Mus musculus Mycbp2 (E3 ubiquitin-protein ligase MYCBP2)

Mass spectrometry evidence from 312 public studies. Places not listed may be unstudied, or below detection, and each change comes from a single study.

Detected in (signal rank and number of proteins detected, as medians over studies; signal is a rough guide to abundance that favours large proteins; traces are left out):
- Th17 cells; rank 250 of 6000 (1 study)
- lymph node T cells; rank 420 of 7000 (1 study)
- quadriceps muscle; rank 330 of 3100 (1 study)
- NSC-34 cells; rank 590 of 6300 (1 study)
- cortical neurons (Mus musculus with West Nile virus); rank 530 of 4800 (1 study)
- naive CD4+ T cells; rank 620 of 4200 (2 studies, 600 to 640)
- spermatocytes; rank 810 of 7000 (1 study)
- thalamus; rank 920 of 8800 (1 study)
- cortical astrocytes; rank 800 of 6500 (1 study)
- activated CD4+ T cells; rank 800 of 4600 (2 studies, 760 to 830)
- Th2 cells; rank 1000 of 7200 (2 studies, 950 to 1100)
- embryo head; rank 1100 of 7400 (1 study)
- N9 microglia; rank 1000 of 6300 (1 study)
- urine; rank 350 of 580 (1 study)
- immortalized macrophages; rank 1000 of 4900 (1 study)
- B cells; rank 1200 of 6800 (2 studies, 63 to 2400)
- ML-1 cells; rank 1300 of 7000 (1 study)
- cortical GFP-negative cells; rank 1000 of 3900 (2 studies, 610 to 1500)
- fibroblasts; rank 1500 of 7900 (1 study)
- E0771 cells; rank 1300 of 6000 (1 study)
- MH22a cells; rank 1400 of 6300 (1 study)
- muscle stem cells; rank 1400 of 5900 (2 studies, 1000 to 1700)
- alveolar macrophages; rank 1200 of 4000 (1 study)
- mini-oocytes; rank 1500 of 6000 (1 study)
- subcutaneous adipose tissue; rank 1800 of 8700 (1 study)
- olfactory bulb; rank 1400 of 5200 (2 studies, 1000 to 1800)
- B16-F10 cells; rank 1700 of 7400 (1 study)
- activated B cells; rank 1800 of 7800 (2 studies, 1100 to 2600)
- primary neurons; rank 2000 of 9200 (1 study)
- γδT17 cells; rank 1700 of 6100 (1 study)
- frontal cortex; rank 1600 of 5400 (2 studies, 1100 to 2100)
- fetal liver HSPCs; rank 1300 of 3300 (1 study)
- spermatogonia; rank 1700 of 5900 (2 studies, 1500 to 2000)
- NIH-3T3 cells; rank 1700 of 5700 (3 studies, 940 to 3800)
- spinal cord macrophages; rank 2100 of 8400 (1 study)
- tenocytes; rank 1800 of 6200 (1 study)
- lung tumor; rank 1600 of 4400 (1 study)
- naive CD8+ T cells; rank 1600 of 4700 (2 studies, 1500 to 1800)
- visceral adipose tissue; rank 2300 of 8700 (1 study)
- cytotoxic T cells; rank 2000 of 6600 (5 studies, 1500 to 2900)
- cortical neurons; rank 1900 of 5800 (6 studies, 330 to 3800)
- hippocampus; rank 1800 of 5200 (21 studies, middle half 1100 to 3000)
- blood progenitor cells; rank 2200 of 8300 (1 study)
- reticulocytes; rank 1200 of 2500 (1 study)
- pancreas; rank 2200 of 7000 (3 studies, 1900 to 2300)
- prefrontal cortex; rank 2000 of 5600 (4 studies, 1700 to 2800)
- round spermatids; rank 2100 of 6100 (2 studies, 1400 to 2800)
- spleen B cells; rank 2100 of 5900 (2 studies, 1600 to 2500)
- full-grown oocytes; rank 1700 of 4200 (1 study)
- sperm; rank 1800 of 4200 (1 study)
- pericytes; rank 2000 of 5000 (1 study)
- activated splenocytes; rank 2000 of 5000 (1 study)
- CD8+ T cells; rank 2300 of 6800 (10 studies, middle half 2200 to 3500)
- glomeruli; rank 2800 of 9700 (1 study)
- testis; rank 2200 of 5900 (7 studies, 430 to 5100)
- brain endothelial cells; rank 2200 of 5500 (1 study)
- striatum; rank 2400 of 6500 (5 studies, 300 to 4100)
- Hepa 1-6 cells; rank 2600 of 7800 (1 study)
- LLC cells; rank 2200 of 5500 (1 study)
- preosteoclasts; rank 2300 of 5600 (1 study)
- brain; rank 2400 of 6000 (27 studies, middle half 1200 to 3000)
- neocortex; rank 2200 of 5100 (1 study)
- forebrain; rank 2800 of 7600 (1 study)
- lung neutrophils; rank 2100 of 4200 (1 study)
- colon epithelial cells; rank 2700 of 7300 (2 studies, 1800 to 3700)
- bone marrow-derived macrophages; rank 2700 of 7100 (4 studies, 1100 to 4000)
- MIN6 cells; rank 3000 of 8300 (1 study)
- saliva; rank 1500 of 2200 (1 study)
- bone marrow-derived dendritic cells; rank 1700 of 2600 (1 study)
- neural retina; rank 2600 of 6200 (2 studies, 2500 to 2700)
- bone marrow neutrophils; rank 2100 of 4200 (1 study)
- dentate gyrus; rank 2300 of 4700 (1 study)
- Ba/F3 cells; rank 2500 of 5300 (2 studies, 2100 to 2900)
- cerebral cortex; rank 2800 of 6500 (8 studies, middle half 1800 to 4000)
- retina; rank 3000 of 7300 (3 studies, 2700 to 4300)
- immortalized bone marrow-derived macrophages; rank 2500 of 5100 (3 studies, 1300 to 4400)
- bone marrow; rank 3100 of 7600 (2 studies, 2900 to 3300)
- brown adipose tissue; rank 2800 of 6300 (2 studies, 1600 to 4100)
- T cells; rank 2900 of 6100 (3 studies, 2500 to 3100)
- anterior presomitic mesoderm; rank 3200 of 7500 (1 study)
- skin fibroblasts; rank 2700 of 5400 (1 study)
- embryonic fibroblasts; rank 3100 of 6900 (10 studies, middle half 2000 to 3900)
- CD4+ T cells; rank 3100 of 7100 (6 studies, 840 to 4600)
- blood myeloid cells; rank 2900 of 6000 (1 study)
- diaphragm; rank 2900 of 6100 (1 study)
- pancreatic cancer cells; rank 3100 of 7100 (1 study)
- kidney tubules; rank 3000 of 6600 (1 study)
- pancreatic islets; rank 3200 of 7200 (4 studies, 2800 to 3900)
- posterior presomitic mesoderm; rank 3200 of 7400 (1 study)
- MutuDC cells; rank 3100 of 6400 (1 study)
- hippocampal neurons; rank 3400 of 7300 (2 studies, 3100 to 3600)
- natural killer cells; rank 2700 of 4600 (1 study)
- spleen; rank 3400 of 7500 (9 studies, middle half 2500 to 4100)
- somites; rank 3400 of 7500 (1 study)
- paw skin; rank 3400 of 6900 (2 studies, 3100 to 3600)
- jejunum; rank 2700 of 4500 (2 studies, 2200 to 3300)
- dorsal root ganglion; rank 3600 of 7900 (3 studies, 2600 to 3700)
- oocytes; rank 2500 of 3700 (3 studies, 2100 to 4000)
- bone marrow inflammatory monocytes; rank 3400 of 6700 (1 study)
- colon; rank 3900 of 8800 (3 studies, 2700 to 4000)
- Neuro-2a cells; rank 3600 of 7200 (2 studies, 3000 to 4100)
- liver; rank 3600 of 7100 (17 studies, middle half 2100 to 4500)
- microglia; rank 3300 of 6000 (3 studies, 2300 to 3600)
- embryo; rank 3100 of 5400 (2 studies, 2900 to 3400)
- liver sinusoidal endothelial cells; rank 3500 of 6500 (1 study)
- midbrain; rank 3100 of 5100 (1 study)
- cancer-associated fibroblasts; rank 3300 of 5500 (1 study)
- embryonic stem cells; rank 3500 of 6400 (9 studies, middle half 3100 to 4100)
- preCFU-E bone marrow progenitors; rank 3000 of 4400 (1 study)
- kidney; rank 3900 of 7400 (7 studies, 1200 to 5700)
- preMegE bone marrow progenitors; rank 2900 of 4200 (1 study)
- epididymal white adipose tissue; rank 3800 of 6700 (2 studies, 3300 to 4200)
- intestinal organoids; rank 3100 of 4600 (1 study)
- podocytes; rank 4000 of 7400 (1 study)
- thymus; rank 4200 of 8000 (1 study)
- late 2-cell embryo; rank 3400 of 5200 (2 studies, 3300 to 3500)
- AML cells; rank 3500 of 5600 (1 study)
- sciatic nerve; rank 3900 of 6800 (2 studies, 3300 to 4400)
- hypothalamus; rank 3800 of 6600 (4 studies, 1600 to 4100)
- head; rank 3600 of 5800 (1 study)
- heart; rank 3500 of 5300 (2 studies, 2700 to 4300)
- gonadal white adipocytes; rank 4300 of 7600 (1 study)
- lung; rank 4000 of 6800 (8 studies, middle half 3300 to 4900)
- colon epithelium (Mus musculus with Citrobacter rodentium); rank 3900 of 6300 (1 study)
- RAW264.7 cells; rank 3900 of 6200 (1 study)
- proximal colon; rank 3800 of 5900 (1 study)
- distal colon; rank 3900 of 6000 (1 study)
- ileum; rank 4000 of 6100 (1 study)
- neuroblastoma tumor; rank 4600 of 8200 (2 studies, 4400 to 4800)
- BMA3.1A7 cells; rank 3800 of 5500 (1 study)
- kidney glomerulus; rank 4800 of 8800 (1 study)
- cardiac outflow tract; rank 4100 of 6200 (1 study)
- IMG microglial cells; rank 4600 of 7700 (2 studies, 4400 to 4800)
- lung fibroblasts; rank 4400 of 7100 (1 study)
- mast cells; rank 4300 of 6600 (1 study)
- thoracic aorta; rank 4800 of 7900 (1 study)
- forearm bone; rank 4400 of 6400 (1 study)
- stomach; rank 5000 of 7700 (2 studies, 4400 to 5600)
- hepatocytes; rank 4800 of 7100 (2 studies, 4500 to 5100)
- hepatoma cells; rank 5500 of 8600 (1 study)

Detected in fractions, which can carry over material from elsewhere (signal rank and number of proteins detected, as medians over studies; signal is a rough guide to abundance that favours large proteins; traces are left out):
- cerebral cortex, synaptoneurosomes; rank 460 of 8600 (1 study)
- cerebellum, synaptic membranes; rank 290 of 3000 (1 study)
- striatum, synaptic membranes; rank 300 of 3000 (1 study)
- spinal cord, insoluble fraction; rank 410 of 3800 (1 study)
- neocortex, 80S ribosomes; rank 320 of 2200 (1 study)
- hippocampus, synaptic membranes; rank 400 of 2900 (1 study)
- prefrontal cortex, synaptic membranes; rank 430 of 3100 (1 study)
- dermal microvascular endothelial cells, extracellular vesicles; rank 890 of 3300 (1 study)
- brain, membranes; rank 1100 of 4300 (2 studies, 790 to 1300)
- primary myoblasts, cytoplasm; rank 1100 of 3800 (1 study)
- hippocampus, synaptosomes; rank 1500 of 6400 (2 studies, 940 to 2100)
- cerebral cortex, synaptosomes; rank 1600 of 6400 (2 studies, 980 to 2100)
- hippocampus, cytosol; rank 1800 of 7800 (1 study)
- bone marrow, membranes; rank 1900 of 8500 (1 study)
- cerebral cortex, cytosol; rank 2000 of 8200 (1 study)

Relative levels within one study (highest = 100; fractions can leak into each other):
- brain 100, kidney 58, liver 44
- brain 100, kidney 56, liver 51
- fractions of 4T1 cells: small extracellular vesicles 100, large extracellular vesicles 51, blebbisomes 46, 2800 g pellet 37

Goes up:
- B cells purified from lymph nodes of adult C57BL/6 mice; anti-CD40 + IL-4 (40 h) vs naive: 1.6-fold (n=3)
- mouse brain endothelial bEnd.3 cells; 5 uM corticosterone (24 h) vs medium control: 1.6-fold (n=5)
- sorted CD45-intermediate B220-intermediate IgM-negative pro- and pre-B cell precursors from bone marrow of mice; leukemia with homozygous mutant IL7R vs control pro/pre-B cells: 2.2-fold (n=3)
- neutrophils differentiated from mouse Hoxb8 cells for 4 days vs mouse Hoxb8 cell-derived progenitors, before differentiation; day 4 neutrophils vs day 0 progenitors, control cells: 2-fold (n=3)
- immortalized bone-marrow-derived macrophages from mice; Pam3CSK4 priming then transfected Kdo2-lipid A vs untreated: 2.8-fold (n=3)
- immortalized bone-marrow-derived macrophages from mice; Pam3CSK4 priming then transfected lipid IVa vs untreated: 2.8-fold (n=3)
- inguinal white adipose tissue of adult male C57BL/6J mice; high-fat diet-induced obesity vs chow-fed control: 2.1-fold (n=5)
- oocyte-like cells (mini-oocytes) induced in culture from mouse embryonic stem cells vs fully grown oocytes collected from ovaries of mice; 4F mini-oocytes (day 21) vs in vivo fully grown oocytes: 1.6-fold (n=3)
- neocortex lysate of CD-1 mice; E15.5 vs E14: 1.9-fold (n=3)
- oocytes isolated from mouse ovaries; postnatal day 5 vs day 2: 2.1-fold (n=6)
- prefrontal cortex of mice; Sh3rf3 knockout vs wild type: 1.4-fold (n=3)
- sorted blood reticulocytes of mice; Ube2h conditional knockout (Vav1-Cre) vs wild type: 1.5-fold (n=3)
- sorted blood reticulocytes of mice; Maea conditional knockout (Vav1-Cre) vs wild type: 1.5-fold (n=2)

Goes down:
- primary B cells from mouse lymph nodes; activated vs naive: 2.1-fold (n=3)
- CD19+ B cells sorted from lymph nodes of adult C57BL/6 mice; LPS and IL-4 (24 h) vs naive: 1.5-fold (n=3)
- brain of C57BL/6J mice; 4 weeks vs 1 week of age: 1.7-fold (n=9)
- mouse embryonic stem cell-derived gastruloids; 48 h vs 0 h: quantified only in 0 h (n=3)
- NP-40 soluble fraction of left ventricles of 14-17 week old mice; Rbm20 R636Q knock-in vs wild type: 1.5-fold (n=6)
- NP-40 soluble fraction of left ventricles of 14-17 week old mice; Rbm20 knockout vs wild type: 1.5-fold (n=4)
- mouse Hepa1-6 hepatoma cells; 6-AN/Cys@ZIF-8 (24 h) vs untreated: 1.9-fold (n=4)
- immortalized mouse macrophages (wild type); LPS (6 h) vs untreated: 2.4-fold (n=3)
- immortalized mouse macrophages with CRISPR MARCKS knockout; LPS (6 h) vs untreated, in MARCKS knockout cells: 1.6-fold (n=3)
- immortalized mouse macrophages with CRISPR MARCKS knockout; LPS (24 h) vs untreated, in MARCKS knockout cells: 1.8-fold (n=3)
- cultured mouse keratinocytes co-cultured with dermal fibroblasts; Foxn1 overexpression vs GFP control, both in normoxia: 1.5-fold
- kidney of C57BL/6J mice; 4 weeks vs 1 week of age: 1.6-fold (n=10)
- mouse MBEC4 brain microvascular endothelial cells; low arginine vs normal arginine medium, both with DMSO: 1.5-fold (n=3)
- mouse embryonic fibroblast (MEF) cells; osmotic stress (sucrose 450 mosm/L, 24 h) vs control medium, both mock transfected: 2.6-fold (n=5)
- mouse embryonic fibroblast (MEF) cells; osmotic stress (sucrose 450 mosm/L, 24 h) vs control medium, both Bpgm knockdown: 2.2-fold (n=5)
- mouse NIH-3T3 fibroblasts; valinomycin vs vehicle: quantified only in DMSO control (n=3)
- mouse RAW264.7 macrophage cell line; IFN-γ and LPS (24 h) vs untreated: 3.9-fold (n=3, technical repeats)
- RAW264.7-Dox-Cas9 mouse macrophage cells with Cas9 induced by doxycycline; LPS vs untreated, in ROSA control knockout cells: 1.5-fold (n=3)
- subcutaneous white adipose tissue of male C57BL/6J mice; cold (5 °C) vs thermoneutral (30 °C), 3 weeks: 2-fold (n=5)

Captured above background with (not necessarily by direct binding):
- immunoprecipitates from brain hemispheres of newborn (P0) mice; anti-MYT1L pull-down vs IgG control, in wild-type mice: 99-fold (n=3)
- anti-FLAG pull-downs from Eif4a2-knockout mouse embryonic stem cells; FLAG-Eif4a2 PTC pull-down vs empty FLAG vector: quantified only in Eif4a2 PTC (n=3)
- anti-KLF5 and control IgG immunoprecipitations from mouse E14 embryonic stem cells; KLF5 antibody pull-down vs IgG control: quantified only in ESC KLF5 (n=3)
- anti-HDAC6 pull-downs from mouse fibroblast cells; HDAC6 pull-down in wild-type vs HDAC6 knockout cells, both infected with influenza A virus: 7.8-fold (n=3)
- co-immunoprecipitations from mouse N2A cells expressing HA-tagged human SFPQ variants or empty vector; NLS-truncated SFPQ pull-down vs empty vector: 2-fold (n=4)
- anti-KLF5 and control IgG immunoprecipitations from mouse trophoblast stem cells; KLF5 antibody pull-down vs IgG control: quantified only in TSC KLF5 (n=3)

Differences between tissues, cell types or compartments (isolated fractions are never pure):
- Mus musculus; isolated brain endothelial cells vs full brain tissue: 2.1-fold lower (n=4)
- Mus musculus; cerebellum vs frontal cortex: 1.6-fold lower (n=8)
- Mus musculus; GFP-positive interneurons vs GFP-negative cells, both from sham mice: 3-fold higher (n=6)
- Mus musculus; GFP-positive interneurons vs GFP-negative cells, both sham: 1.8-fold lower (n=6)
- Mus musculus; kidney vs brain: 1.7-fold lower (n=2)
- Mus musculus; kidney vs brain: 1.8-fold lower (n=2)
- Mus musculus; liver vs brain: 2.3-fold lower (n=2)
- Mus musculus; liver vs brain: 2-fold lower (n=2)
- mouse neural stem cells; nucleus vs whole cell input: 1.5-fold higher (n=4)
- Mus musculus; pDC vs cDC2: 2.1-fold lower (n=4)
- Mus musculus; epithelial cell-enriched fraction vs whole jejunum tissue: 1.8-fold higher (n=9)
- Mus musculus T-cell blasts; exosomes vs parental cell lysate: 19-fold higher (n=3)
- Mus musculus T-cell blasts; TIS vs parental cell lysate: 10-fold higher (n=3)
- Mus musculus; thymus vs spleen: 2.2-fold lower (n=3)

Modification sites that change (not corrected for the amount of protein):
- S178 phosphorylation (Q7TPH6): quiescent primary lung fibroblasts from mice, grown to confluence in culture; 32 °C vs 37 °C, both in 350 mOsm/l medium: 1.5-fold higher (n=2)
- S181 and/or S183 phosphorylation (Q7TPH6): mouse Ba/F3 pro-B cells expressing JAK2 V617F; Ybx1 shRNA knockdown vs non-targeting shRNA: 2.2-fold higher (n=4)
- S181 and/or S183 phosphorylation (Q7TPH6): quiescent primary lung fibroblasts from mice, grown to confluence in culture; 32 °C vs 37 °C, both in 350 mOsm/l medium: 1.6-fold higher (n=2)
- S189 phosphorylation (Q7TPH6): mouse 3T3-L1 adipocytes differentiated in culture; dexamethasone vs untreated, both unstimulated: 2.3-fold lower (n=4)
- S2331 phosphorylation (Q7TPH6): mouse embryonic stem cells grown in SILAC medium; etoposide (0.5 µM, 4 h) vs untreated: 1.8-fold lower (n=2)
- S2331 phosphorylation (Q7TPH6): hippocampus of adult male C57BL/6N mice; pilocarpine-induced status epilepticus vs mock treatment, both 4 h after, diazepam given to both: 1.4-fold higher (n=4)
- S2707 phosphorylation (Q7TPH6): 3T3-L1 adipocytes differentiated in culture from fibroblasts; BCNU and auranofin (2 h) vs untreated, both stimulated with insulin: 3.2-fold higher (n=4)
- S2707 phosphorylation (Q7TPH6): Erk1-knockout, Erk2-null mouse embryonic stem cells expressing analogue-sensitive Erk2 Q103A and inducible cRAF-ErT2; 4OHT induction of cRAF-ErT2 (2 h) vs non-induced, both with DMSO: 2.4-fold higher (n=3)
- S2707 phosphorylation (Q7TPH6): Erk1-knockout, Erk2-null mouse embryonic stem cells expressing analogue-sensitive Erk2 Q103A and inducible cRAF-ErT2; 1-NM-PP1 vs DMSO pretreatment, both with 4OHT induction: 1.9-fold lower (n=3)
- S2859 phosphorylation (Q7TPH6): mouse Ba/F3 pro-B cells expressing JAK2; JAK2 V617F vs wild-type JAK2, both untreated: 2.8-fold lower (n=4)
- S2859 phosphorylation (Q7TPH6): mouse Ba/F3 pro-B cells expressing JAK2; EPO vs untreated, wild-type JAK2: 2.4-fold lower (n=4)
- S2859 phosphorylation (Q7TPH6): mouse Ba/F3 pro-B cells expressing JAK2; ruxolitinib and EPO vs EPO alone, wild-type JAK2: 1.9-fold higher (n=4)
- S2859 phosphorylation (UID93862): mouse IB10 embryonic stem cells; 1 Gy X-rays vs unirradiated, 5 min after irradiation: 1.9-fold higher (n=6)
- S2861 phosphorylation (Q7TPH6): mouse 3T3-L1 adipocytes differentiated in culture; insulin (100 nM, 10 min) vs no insulin, in control cells: 1.5-fold lower (n=6)
- S2861 phosphorylation (Q7TPH6): mouse 3T3-L1 adipocytes differentiated in culture; dexamethasone vs untreated, both insulin-stimulated: 1.7-fold lower (n=4)
- S2861 phosphorylation (Q7TPH6): mouse 3T3-L1 adipocytes differentiated in culture; dexamethasone vs untreated, both unstimulated: 2.6-fold lower (n=4)
- S2861 phosphorylation (Q7TPH6): mouse Ba/F3 pro-B cells expressing JAK2; JAK2 V617F vs wild-type JAK2, both untreated: 2.1-fold lower (n=4)
- S2861 phosphorylation (Q7TPH6): mouse Ba/F3 pro-B cells expressing JAK2; EPO vs untreated, wild-type JAK2: 1.9-fold lower (n=4)
- S2861 phosphorylation (Q7TPH6): mouse Ba/F3 pro-B cells expressing JAK2; ruxolitinib and EPO vs EPO alone, wild-type JAK2: 1.7-fold higher (n=4)
- S2861 phosphorylation (Q7TPH6): cortex of 4-6 week-old mice; TrkC D240A;D242A knock-in vs wild type: 1.8-fold lower (n=4)
- S2861 phosphorylation (UID23149): mouse IB10 embryonic stem cells; 0.1 Gy X-rays vs unirradiated, 0.5 h after irradiation: 1.5-fold lower (n=6)
- S2884 phosphorylation (Q7TPH6): mouse 3T3-L1 adipocytes differentiated in culture; dexamethasone vs untreated, both unstimulated: 3.9-fold lower (n=4)
- S2884 phosphorylation (Q7TPH6): mouse Ba/F3 pro-B cells expressing JAK2; JAK2 V617F vs wild-type JAK2, both untreated: 2.7-fold lower (n=4)
- S2884 phosphorylation (Q7TPH6): mouse Ba/F3 pro-B cells expressing JAK2; EPO vs untreated, wild-type JAK2: 1.7-fold lower (n=4)
- S2884 phosphorylation (Q7TPH6): Erk1-knockout, Erk2-null mouse embryonic stem cells expressing analogue-sensitive Erk2 Q103A and inducible cRAF-ErT2; 1-NM-PP1 vs DMSO pretreatment, both with 4OHT induction: 1.4-fold higher (n=3)
- S2884 phosphorylation (Q7TPH6): cultured hippocampal neurons from mouse embryos (DIV21); high KCl (56 mM, 5 min) vs low KCl (5.6 mM, 5 min): 1.4-fold lower (n=4)
- S2889 phosphorylation (Q7TPH6): mouse 3T3-L1 adipocytes differentiated in culture; insulin (100 nM, 10 min) vs no insulin, in control cells: 2.5-fold lower (n=6)
- S2889 phosphorylation (Q7TPH6): mouse 3T3-L1 adipocytes differentiated in culture; insulin (100 nM, 10 min) vs no insulin, in MPQ-treated cells: 2.4-fold lower (n=4)
- S2889 phosphorylation (Q7TPH6): mouse 3T3-L1 adipocytes differentiated in culture; insulin (100 nM, 10 min) vs no insulin, in antimycin A-treated cells: 1.9-fold lower (n=4)
- S2889 phosphorylation (Q7TPH6): mouse 3T3-L1 adipocytes differentiated in culture; dexamethasone vs untreated, both insulin-stimulated: 2.6-fold lower (n=4)
- S2889 phosphorylation (Q7TPH6): mouse 3T3-L1 adipocytes differentiated in culture; dexamethasone vs untreated, both unstimulated: 3.4-fold lower (n=4)
- S2889 phosphorylation (Q7TPH6): mouse Ba/F3 pro-B cells expressing JAK2; JAK2 V617F vs wild-type JAK2, both untreated: 2.1-fold lower (n=4)
- S2889 phosphorylation (Q7TPH6): cultured hippocampal neurons from mouse embryos (DIV21); high KCl (56 mM, 5 min) vs low KCl (5.6 mM, 5 min): 2.6-fold lower (n=4)
- S2904 phosphorylation (Q7TPH6): hippocampus of adult male C57BL/6N mice; pilocarpine-induced status epilepticus vs mock treatment, both 24 h after, diazepam given to both: 1.3-fold lower (n=4)
- S2905 phosphorylation (Q7TPH6): mouse Ba/F3 pro-B cells expressing JAK2; JAK2 V617F vs wild-type JAK2, both untreated: 2.3-fold lower (n=4)
- S2905 phosphorylation (Q7TPH6): mouse Ba/F3 pro-B cells expressing JAK2; EPO vs untreated, wild-type JAK2: 2.4-fold lower (n=4)
- S2911 phosphorylation (Q7TPH6): cultured hippocampal neurons from mouse embryos (DIV21); high KCl (56 mM, 5 min) vs low KCl (5.6 mM, 5 min): 1.4-fold lower (n=4)
- S2916 phosphorylation (Q7TPH6): embryonic hearts of E13.5 mice; Dp1Tyb (three Dyrk1a copies) vs Dp1Tyb with Dyrk1a reduced to two copies: 1.4-fold higher (n=5)
- S2943 phosphorylation (Q7TPH6): 3T3-L1 adipocytes differentiated in culture from fibroblasts; insulin stimulation vs no insulin, both untreated: 2.7-fold higher (n=4)
- S2943 phosphorylation (Q7TPH6): mouse 3T3-L1 adipocytes differentiated in culture; insulin (100 nM, 10 min) vs no insulin, in TNF-treated cells: 3-fold higher (n=4)
- S2943 phosphorylation (Q7TPH6): mouse Ba/F3 pro-B cells expressing JAK2 V617F; Ybx1 shRNA knockdown vs non-targeting shRNA: 1.6-fold lower (n=4)
- S2943 phosphorylation (Q7TPH6): ULK1/ULK2 double knockout mouse embryonic fibroblasts; HBSS starvation (1 h) vs fed DMEM, in ULK1-re-expressing cells: 2.5-fold lower (n=5)
- S2943 phosphorylation (Q7TPH6): mouse NMuMG mammary epithelial cells stably expressing the indicated construct; Fgfr2 lacking exon 18 overexpression vs GFP: quantified only in Fgfr2-dE18 (n=4)
- S2943 phosphorylation (Q7TPH6): mouse NMuMG mammary epithelial cells stably expressing the indicated construct; Fgfr2 lacking exon 18 fused to Bicc1 vs full-length Fgfr2 fused to Bicc1: 1.6-fold higher (n=3)
- S2983 phosphorylation (Q7TPH6): ULK1/ULK2 double knockout mouse embryonic fibroblasts; HBSS starvation (1 h) vs fed DMEM, in ULK1-re-expressing cells: 1.6-fold higher (n=5)
- S3002 phosphorylation (Q7TPH6): mouse 3T3-L1 adipocytes differentiated in culture; dexamethasone vs untreated, both insulin-stimulated: 3-fold lower (n=4)
- S3002 phosphorylation (Q7TPH6): mouse 3T3-L1 adipocytes differentiated in culture; dexamethasone vs untreated, both unstimulated: 2.9-fold lower (n=4)
- S3478 phosphorylation (O75592): Erk1-knockout, Erk2-null mouse embryonic stem cells expressing analogue-sensitive Erk2 Q103A and inducible cRAF-ErT2; 4OHT induction of cRAF-ErT2 (2 h) vs non-induced, both with DMSO: 2.8-fold higher (n=3)
- S3478 phosphorylation (O75592): Erk1-knockout, Erk2-null mouse embryonic stem cells expressing analogue-sensitive Erk2 Q103A and inducible cRAF-ErT2; 1-NM-PP1 vs DMSO pretreatment, both with 4OHT induction: 2.4-fold lower (n=3)
- S3577 phosphorylation (Q7TPH6): ULK1/ULK2 double knockout mouse embryonic fibroblasts; HBSS starvation (1 h) vs fed DMEM, in ULK1-re-expressing cells: 2.4-fold lower (n=5)
- S4002 phosphorylation (Q7TPH6): mouse Ba/F3 pro-B cells expressing JAK2; JAK2 V617F vs wild-type JAK2, both untreated: 1.5-fold lower (n=4)
- S4002 phosphorylation (Q7TPH6): ULK1/ULK2 double knockout mouse embryonic fibroblasts; human ULK1 re-expression vs vector control, both starved in HBSS: 1.7-fold lower (n=5)
- S915 phosphorylation (Q7TPH6): cortex of 4-6 week-old mice; TrkC D240A;D242A knock-in vs wild type: 1.4-fold higher (n=4)
- S915 phosphorylation (Q7TPH6): hippocampus of adult male C57BL/6N mice; pilocarpine-induced status epilepticus vs mock treatment, both 4 h after, diazepam given to both: 1.3-fold lower (n=4)
- S915 phosphorylation (Q7TPH6): hippocampus of adult male C57BL/6N mice; pilocarpine-induced status epilepticus vs mock treatment, both 24 h after, diazepam given to both: 1.8-fold lower (n=4)